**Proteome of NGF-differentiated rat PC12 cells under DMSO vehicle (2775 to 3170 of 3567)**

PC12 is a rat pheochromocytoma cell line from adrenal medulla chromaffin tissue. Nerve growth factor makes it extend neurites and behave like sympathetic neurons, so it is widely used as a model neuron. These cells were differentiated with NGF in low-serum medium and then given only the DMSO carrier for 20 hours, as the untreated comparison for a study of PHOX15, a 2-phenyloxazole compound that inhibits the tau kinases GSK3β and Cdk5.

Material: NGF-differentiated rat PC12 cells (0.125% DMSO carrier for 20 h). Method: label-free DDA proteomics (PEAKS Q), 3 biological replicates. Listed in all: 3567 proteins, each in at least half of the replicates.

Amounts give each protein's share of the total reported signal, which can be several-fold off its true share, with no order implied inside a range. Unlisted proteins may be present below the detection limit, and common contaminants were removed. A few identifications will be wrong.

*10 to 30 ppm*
gene	name
Aamp	Angio-associated migratory protein (Predicted)
Aar2	AAR2 splicing factor homolog
Abcb7	Iron-sulfur clusters transporter ABCB7, mitochondrial
Abhd11	Abhydrolase domain-containing 11
Acacb	Acetyl-CoA carboxylase
Acap2	Arf-GAP with coiled-coil, ANK repeat and PH domain-containing protein 2
Acot2	Acyl-coenzyme A thioesterase 2, mitochondrial
Adar	Double-stranded RNA-specific adenosine deaminase
Adpgk	ADP-dependent glucokinase
Afg3l1	AFG3(ATPase family gene 3)-like 1 (S. cerevisiae)
Afg3l2	AFG3-like matrix AAA peptidase subunit 2
Agap3	ArfGAP with GTPase domain, ankyrin repeat and PH domain 3
Aldh1a1	Aldehyde dehydrogenase 1A1
Aldh1a7	Aldehyde dehydrogenase, cytosolic 1
Amfr	Autocrine motility factor receptor
Anapc1	Anaphase-promoting complex subunit 1
Apip	Methylthioribulose-1-phosphate dehydratase
Apmap	Adipocyte plasma membrane-associated protein
Arf6	ADP-ribosylation factor 6
Arl6ip5	PRA1 family protein 3
Armt1	Damage-control phosphatase ARMT1
Arpin	Arpin
Ascc3	Activating signal cointegrator 1 complex subunit 3
Atp2b2	Plasma membrane calcium-transporting ATPase 2
Atp2c1	Calcium-transporting ATPase type 2C member 1
Atrx	ATP-dependent helicase ATRX
Auh	Methylglutaconyl-CoA hydratase, mitochondrial
Bak1	BAK protein
Bcap29	B-cell receptor-associated protein
Bcs1l	BCS1-like protein
Bid	BH3-interacting domain death agonist
Bnip1	Vesicle transport protein SEC20
Bnip3	BCL2-interacting protein 3
Bola1	BolA family member 1
Brix1	Ribosome biogenesis protein BRX1 homolog
Brk1	BRICK1 subunit of SCAR/WAVE actin nucleating complex
Cab39l	Calcium-binding protein 39-like
Cald1	Non-muscle caldesmon
Ccdc124	Coiled-coil domain-containing 124
Ccdc6	Coiled-coil domain-containing 6
Cd47	Leukocyte surface antigen CD47
Cdc26	Anaphase-promoting complex subunit CDC26
Cdk2	Cyclin-dependent kinase 2
Cdkn2aip	CDKN2A-interacting protein
Cebpb	CCAAT/enhancer-binding protein beta
Chmp2a	Charged multivesicular body protein 2A
Ciao2a	Cytosolic iron-sulfur assembly component 2A
Clmn	Calmin
Cmss1	Protein CMSS1
Cnp	2',3'-cyclic-nucleotide 3'-phosphodiesterase
Cnrip1	CB1 cannabinoid receptor-interacting protein 1
Cog3	Component of oligomeric Golgi complex 3
Commd2	COMM domain containing 2 (Predicted), isoform CRA_c
Commd8	COMM domain containing 8 (Predicted), isoform CRA_a
Cpsf2	Cleavage and polyadenylation specificity factor subunit 2
Creld1	Protein disulfide isomerase Creld1
Crnkl1	Crooked neck-like protein 1
Cryz	Quinone oxidoreductase
Cryzl1	Crystallin zeta-like 1
Cstf2t	Cleavage stimulation factor subunit 2, tau variant
Ctnna2	Alpha N-catenin
Cul2	Cullin 2
Cul7	Cullin-7
Cwc27	Spliceosome-associated protein CWC27 homolog
Cxadr	Coxsackievirus and adenovirus receptor homolog
Dag1	Alpha-dystroglycan
Dcun1d5	DCN1-like protein 5
Ddx56	RNA helicase
Dera	2-deoxy-D-ribose 5-phosphate aldolase
Dhrs13	Dehydrogenase/reductase 13
Dhx36	ATP-dependent DNA/RNA helicase DHX36
Dido1	Death inducer-obliterator 1
Dnajb4	DnaJ (Hsp40) homolog, subfamily B, member 4
Dnajb7	DnaJ heat shock protein family (Hsp40) member B7
Dnajc21	DnaJ heat shock protein family (Hsp40) member C21
Dnase2	Deoxyribonuclease-2-alpha
Dnmt1	DNA (cytosine-5)-methyltransferase 1
Dnttip2	Deoxynucleotidyltransferase, terminal,-interacting protein 2
Dpf2	Double PHD fingers 2
Dus3l	tRNA-dihydrouridine(47) synthase [NAD(P)(+)]-like
Dynlt3	Dynein light chain Tctex-type 3
Ecd	Ecdysoneless cell cycle regulator
Efhd1	EF-hand domain family, member D1
Elavl2	ELAV-like protein
Elmo3	Engulfment and cell motility protein 3
Elovl5	Very long chain fatty acid elongase 5
Emilin1	Elastin microfibril interfacer 1
Eno3	Beta-enolase
Entpd2	Ectonucleoside triphosphate diphosphohydrolase 2
Ergic3	ERGIC and golgi 3
Eri1	3'-5' exoribonuclease 1
Erlec1	Endoplasmic reticulum lectin 1
Exd2	Exdl2 protein
Exoc2	Exocyst complex component 2
Exoc5	Exocyst complex component 5
Exoc7	Exocyst complex component 7
Exosc3	Exosome component 3
Exosc4	Exosome component 4
Fam160b1	Family with sequence similarity 160, member B1
Fam234b	Protein FAM234B
Fam49a	Family with sequence similarity 49, member A
Fbxo30	F-box only protein 30
Fchsd1	FCH and double SH3 domains 1
Fech	Ferrochelatase
Fnbp1l	Formin-binding protein 1-like
Fndc3b	Fibronectin type III domain-containing 3B
Frg1	FSHD region gene 1
Fsd1	Fibronectin type 3 and SPRY domain-containing protein
Gemin5	Gem (nuclear organelle)-associated protein 5
Get4	Guided entry of tail-anchored proteins factor 4
Gfm1	Elongation factor G, mitochondrial
Gla	Alpha-galactosidase
Glrx2	Glutaredoxin-2, mitochondrial
Gmppa	Mannose-1-phosphate guanylyltransferase regulatory subunit alpha
Gnai3	Guanine nucleotide-binding protein G(i) subunit alpha-3
Gnl3	Guanine nucleotide-binding protein-like 3
Golga4	Golgin subfamily A member 4
Golga5	Golgin subfamily A member 5
Golgb1	Golgin B1
Gosr1	Golgi SNAP receptor complex member 1
Gpc6	Glypican 6
Gprasp2	G protein-coupled receptor-associated sorting protein 2
Grsf1	G-rich RNA sequence-binding factor 1
Gstt2	Glutathione S-transferase theta-2
Gtf2e1	Transcription initiation factor IIE subunit alpha
Gtf2e2	Transcription initiation factor IIE subunit beta
Gyg1	Glycogenin-1
Hars2	Histidine--tRNA ligase
Heatr5b	HEAT repeat-containing 5B
Hectd3	HECT domain E3 ubiquitin protein ligase 3
Herc2	HECT-type E3 ubiquitin transferase
Hexim1	Protein HEXIM1
Hibch	3-hydroxyisobutyryl-CoA hydrolase, mitochondrial
Hint2	Histidine triad nucleotide binding protein 2 (Predicted), isoform CRA_a
Hip1r	Huntingtin-interacting protein 1-related
Hmbs	Porphobilinogen deaminase
Hmgcl	Hydroxymethylglutaryl-CoA lyase, mitochondrial
Hpcal1	Hippocalcin-like protein 1
Hs2st1	Heparan sulfate 2-O-sulfotransferase 1
Inppl1	Phosphatidylinositol 3,4,5-trisphosphate 5-phosphatase 2
Ints3	Integrator complex subunit 3
Ints7	Integrator complex subunit 7
Itgav	Integrin subunit alpha V
Itm2b	Integral membrane protein 2B
Itm2c	Integral membrane protein 2C
Itpr1	Inositol 1,4,5-trisphosphate-gated calcium channel ITPR1
Iws1	Protein IWS1 homolog
Jag2	Delta-like protein
Kif3a	Kinesin-like protein
Kif4a	Kinesin family member 4A
Kif5a	Kinesin heavy chain isoform 5A
Kri1	Protein KRI1 homolog
Lama5	Laminin subunit alpha 5
Lamtor2	Late endosomal/lysosomal adaptor, MAPK and MTOR activator 2
Larp7	La ribonucleoprotein domain family member 7
Lcp1	Lymphocyte cytosolic protein 1
Lig1	DNA ligase 1
Lin7a	Protein lin-7 homolog A
LOC100361920	Dynein light chain
LOC100361934	Complex I-B15
LOC100910130	Protein FAM50A-like
LOC100910540	RNA methyltransferase
LOC100911356	Peroxin-19
LOC102556347	Carbonyl reductase
LOC108348175	Protein quaking
LOC684509	Complex I-B9
Lpcat1	Lysophosphatidylcholine acyltransferase 1
Lrp1	Prolow-density lipoprotein receptor-related protein 1
Luc7l	LUC7-like
Mad1l1	Mitotic arrest deficient 1-like 1
Magt1	Dolichyl-diphosphooligosaccharide--protein glycosyltransferase subunit MAGT1
Man1a2	alpha-1,2-Mannosidase
Man2c1	Alpha-mannosidase 2C1
Map4k4	Mitogen-activated protein kinase kinase kinase kinase 4
Map7d2	MAP7 domain-containing protein 2
Mapk8ip3	C-Jun-amino-terminal kinase-interacting protein 3
Mapkapk2	Non-specific serine/threonine protein kinase
Mavs	Mitochondrial antiviral-signaling protein
Mboat7l1	Membrane-bound O-acyltransferase domain-containing 7-like 1
Med24	Mediator of RNA polymerase II transcription subunit 24
Mettl1	tRNA (guanine-N(7)-)-methyltransferase
Mfsd6	Major facilitator superfamily domain-containing 6
Minpp1	Multiple inositol polyphosphate phosphatase 1
Mon2	Protein MON2 homolog
Mrpl1	Mitochondrial ribosomal protein L1
Mrpl37	Large ribosomal subunit protein mL37
Mrpl39	Mitochondrial ribosomal protein L39
Mrpl50	39S ribosomal protein L50, mitochondrial
Mrps2	Mitochondrial ribosomal protein S2
Mrps27	Mitochondrial ribosomal protein S27
Mrtfa	Myocardin-related transcription factor A
Mtap	S-methyl-5'-thioadenosine phosphorylase
Myo18a	Unconventional myosin-XVIIIa
Naa11	N-alpha-acetyltransferase 11
Naa16	N(alpha)-acetyltransferase 16, NatA auxiliary subunit
Nab1	NGFI-A-binding protein 1
Nbas	NBAS subunit of NRZ tethering complex
Ncapd2	Condensin complex subunit 1
Ndrg1	Protein NDRG1
Ndufa11	NADH dehydrogenase [ubiquinone] 1 alpha subcomplex subunit 11
Ndufa7	Complex I-B14.5a
Nedd1	NEDD1 gamma-tubulin ring complex targeting factor
Nelfb	Negative elongation factor complex member B
Neurl4	G protein pathway suppressor 2 (Predicted)
Nfatc2	Nuclear factor of activated T-cells, cytoplasmic, calcineurin-dependent 2 (Predicted), isoform CRA_b
Nfatc2ip	NFATC2-interacting protein
Nhlrc2	NHL repeat containing 2 (Predicted)
Nifk	MKI67 FHA domain-interacting nucleolar phosphoprotein
Nme3	Nucleoside diphosphate kinase
Noc2l	Nucleolar complex protein 2 homolog
Nop2	NOP2 nucleolar protein
Ntan1	N-terminal asparagine amidase
Nudt2	Bis(5'-nucleosyl)-tetraphosphatase [asymmetrical]
Nudt4	Diphosphoinositol polyphosphate phosphohydrolase 2
Numb	Protein numb homolog
Numbl	Numb-like protein
Nup188	Nucleoporin 188
Nxf1	Nuclear RNA export factor 1
Osbpl11	Oxysterol-binding protein
P4htm	Prolyl 4-hydroxylase, transmembrane
Pabpc2	Polyadenylate-binding protein
Pacc1	Proton-activated chloride channel
Pam16	Presequence translocase-associated motor 16
Parp12	Poly (ADP-ribose) polymerase family, member 12
Pbrm1	Polybromo 1
Pccb	Propionyl-CoA carboxylase beta chain, mitochondrial
Pcid2	PCI domain-containing 2
Pcyt1b	Choline-phosphate cytidylyltransferase B
Pdcd11	Programmed cell death 11
Pef1	Peflin
Pelo	Protein pelota homolog
Pelp1	Proline-, glutamic acid- and leucine-rich protein 1
Pgghg	Protein-glucosylgalactosylhydroxylysine glucosidase
Phax	Phosphorylated adapter RNA export protein
Pih1d1	PIH1 domain-containing protein 1
Pip4p1	Type 1 phosphatidylinositol 4,5-bisphosphate 4-phosphatase
Pklr	Pyruvate kinase PKLR
Pofut2	Peptide-O-fucosyltransferase
Polr1b	DNA-directed RNA polymerase I subunit RPA2
Polr2g	DNA-directed RNA polymerase II subunit RPB7
Pom121	Nuclear envelope pore membrane protein POM 121
Ppfia1	PTPRF-interacting protein alpha 1
Ppil4	Peptidyl-prolyl cis-trans isomerase
Ppp1r8	Protein phosphatase 1, regulatory (Inhibitor) subunit 8
Ppp1r9b	Neurabin-2
Ppp4r2	Protein phosphatase 4, regulatory subunit 2
Ppp4r3a	Protein phosphatase 4, regulatory subunit 3A
Prc1	Protein regulator of cytokinesis 1
Prim1	DNA primase
Prkacb	cAMP-dependent protein kinase catalytic subunit beta
Prkag2	Protein kinase AMP-activated non-catalytic subunit gamma 2
Prr36	Proline-rich 36
Prrc2b	Proline-rich coiled-coil 2B
Ptk2b	Protein-tyrosine kinase 2-beta
Ptpmt1	Phosphatidylglycerophosphatase and protein-tyrosine phosphatase 1
Ptpn12	Tyrosine-protein phosphatase non-receptor type 12
Ptprn2	Receptor-type tyrosine-protein phosphatase N2
Pxn	Paxillin
Rab33a	RAB33A, member RAS oncogene family
Rab34	Ras-related protein Rab-34
Rab3a	Ras-related protein Rab-3A
Rab4a	Ras-related protein Rab-4A
Rac3	Rac family small GTPase 3
Raf1	RAF proto-oncogene serine/threonine-protein kinase
Ranbp10	RAN-binding protein 10
Rasa1	Ras GTPase-activating protein 1
Rbfox2	RNA binding protein fox-1 homolog 2
Rbm17	Splicing factor 45
Rbm19	RNA-binding motif protein 19
Rbm26	RNA-binding motif protein 26
Rbm4	RCG48334, isoform CRA_b
Rbms2	RNA-binding motif, single stranded-interacting protein 2
Rbpms	RNA-binding protein, mRNA-processing factor
Rcc1	LOC682908 protein
Rexo4	RNA exonuclease 4
Rif1	Replication timing regulatory factor 1
Riox1	Ribosomal oxygenase 1
Rnaset2	Ribonuclease T2
Rogdi	Protein rogdi homolog
Rpe	Ribulose-phosphate 3-epimerase
Rpia	Ribose-5-phosphate isomerase
Rpp30	Ribonuclease P/MRP subunit p30
Rprd1a	Regulation of nuclear pre-mRNA domain-containing 1A
Rras	Ras-related protein R-Ras
Rrp7a	Ribosomal RNA-processing 7 homolog A
Rrp9	RNA, U3 small nucleolar interacting protein 2 (Predicted), isoform CRA_a
Rsf1	Remodeling and spacing factor 1
Scly	Selenocysteine lyase
Scube1	Signal peptide, CUB domain and EGF-like domain-containing 1
Sdc1	Syndecan-1
Senp3	SUMO-specific peptidase 3
Sephs1	Selenide, water dikinase
Setd3	Actin-histidine N-methyltransferase
Sfr1	Meiosis protein 5 homolog
Sgsm3	Small G protein signaling modulator 3
Sh3gl3	Endophilin-A3
Shc1	SHC-transforming protein 1
Sin3a	SIN3 transcription regulator family member A
Slc12a4	Solute carrier family 12 member 4
Slc16a3	Monocarboxylate transporter 4
Slc30a7	Zinc transporter 7
Slc35b2	D-serine modulator-1
Slc38a4	Sodium-coupled neutral amino acid transporter 4
Slc39a6	Zinc transporter ZIP6
Slc4a1ap	Solute carrier family 4 member 1 adaptor protein
Slc7a1	High affinity cationic amino acid transporter 1
Sltm	RCG56631, isoform CRA_d
Smad3	Mothers against decapentaplegic homolog 3
Smad4	Mothers against decapentaplegic homolog 4
Smc4	Structural maintenance of chromosomes protein
Smim26	RGD1566320 (Predicted)
Smpd1	Sphingomyelin phosphodiesterase
Snx18	Sorting nexin
Snx32	Sorting nexin
Soat1	Sterol O-acyltransferase 1
Sord	Sorbitol dehydrogenase
Sparc	SPARC
Spint1	Serine peptidase inhibitor, Kunitz type 1
Srpk3	SRSF protein kinase 3
Ssna1	SS nuclear autoantigen 1
Stag2	Stromal antigen 2
Stau1	Staufen double-stranded RNA-binding protein 1
Stoml3	Stomatin (Epb7.2)-like 3 (Predicted), isoform CRA_a
Strip2	Striatin-interacting protein 2
Strn	Striatin
Stx16	Syntaxin 16
Stx2	Syntaxin-2
Stx6	Syntaxin-6
Stxbp5l	Syntaxin-binding protein 5-like
Suclg2	Succinate--CoA ligase
Sult2b1	Sulfotransferase 2B1
Syt5	Synaptotagmin-5
Tamm41	Phosphatidate cytidylyltransferase, mitochondrial
Tapt1	Transmembrane anterior posterior transformation 1
Tbc1d13	TBC1 domain family, member 13
Tbc1d8b	TBC1 domain family member 8B
Tbl3	Transducin beta-like protein 3
Tbrg4	FAST kinase domain-containing protein 4
Tcf25	Transcription factor 25
Tead3	Transcriptional enhancer factor TEF-5
Tfip11	Tuftelin-interacting protein 11
Them6	Protein THEM6
Thoc2	THO complex subunit 2
Thoc5	THO complex subunit 5 homolog
Thoc6	THO complex subunit 6 homolog
Timm22	Mitochondrial import inner membrane translocase subunit Tim22
Tmed3	Transmembrane emp24 domain-containing protein 3
Tox4	TOX high mobility group box family member 4
Tpm2	Tropomyosin beta chain
Tppp	Tubulin polymerization-promoting protein
Trappc1	Trafficking protein particle complex subunit 1
Trappc11	Trafficking protein particle complex subunit 11
Trappc8	Similar to TRS85 homolog (Predicted)
Tubgcp2	Gamma-tubulin complex component
Txlna	Taxilin alpha
Ube2c	Ubiquitin-conjugating enzyme E2 C
Ube2d2	Ubiquitin-conjugating enzyme E2 D2
Ube2d3	Ubiquitin-conjugating enzyme E2 D3
Ube2e2	Ubiquitin-conjugating enzyme E2E 2
Ube2j1	Ubiquitin-conjugating enzyme E2, J1
Ube2l6	Ubiquitin/ISG15-conjugating enzyme E2 L6
Ube3a	Ubiquitin-protein ligase E3A
Ubr5	E3 ubiquitin-protein ligase UBR5
Uck1	Uridine-cytidine kinase
Uevld	UEV and lactate/malate dehyrogenase domains
Ufl1	E3 UFM1-protein ligase 1
Urb1	URB1 ribosome biogenesis homolog
Uri1	Similar to NNX3 (Predicted)
Usp19	Ubiquitin carboxyl-terminal hydrolase 19
Utp15	U3 small nucleolar RNA-associated protein 15 homolog
Utp18	UTP18 small subunit processome component
Vipas39	Spermatogenesis-defective protein 39 homolog
Vps13a	Vacuolar protein sorting 13 homolog A
Vps26c	Down syndrome critical region gene 3 (Predicted), isoform CRA_c
Vps33a	Vacuolar protein sorting-associated protein 33A
Vps35l	VPS35 endosomal protein-sorting factor-like
Vps52	Vacuolar protein sorting-associated protein 52 homolog
Vti1b	Vesicle transport through interaction with t-SNAREs homolog 1B
Wasf1	Actin-binding protein WASF1
Wasf2	Wiskott-Aldrich syndrome protein family member
Washc5	WASH complex subunit 5
Wdfy1	WD repeat and FYVE domain-containing 1
Wdr18	WD repeat-containing protein 18
Wdr4	tRNA (guanine-N(7)-)-methyltransferase non-catalytic subunit WDR4
Wdr47	WD repeat domain 47
Wdr48	USP1-associated factor 1
Wdr91	WD repeat-containing protein 91
Xab2	Pre-mRNA-splicing factor SYF1
Xpo5	Exportin 5
Xrn1	5'-3' exoribonuclease 1
Xxylt1	Xyloside xylosyltransferase 1
Yipf6	Protein YIPF6
Zfand2b	AN1-type zinc finger protein 2B
Zfp326	Zinc finger protein 326
Zfr	Zinc finger RNA-binding protein
Zmynd8	Spikar